MHPG

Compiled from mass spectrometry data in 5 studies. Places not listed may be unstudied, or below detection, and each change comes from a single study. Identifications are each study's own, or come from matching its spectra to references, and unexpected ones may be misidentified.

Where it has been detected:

amniotic fluid (Homo sapiens)	1 study
kidney cortex (Mus musculus)	1 study
lung tumor-derived cell lines (Mus musculus)	1 study
blood serum (Mus musculus)	1 study
urine (Rattus norvegicus)	1 study